# ZFTRAF1 (Zinc finger TRAF-type containing 1), Sus scrofa [A0A287BNI5]

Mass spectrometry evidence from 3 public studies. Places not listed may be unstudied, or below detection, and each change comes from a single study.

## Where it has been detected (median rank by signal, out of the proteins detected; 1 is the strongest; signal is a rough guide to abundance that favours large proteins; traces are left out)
* pancreas: #4200 of 6000 (1 study)
* pancreatic ductal organoids: #5100 of 8300 (1 study)

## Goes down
* 6 months vs 0 months old, large-body Lijiang pigs, in longissimus dorsi muscle of large-body Lijiang pigs: 2.1-fold (n=3)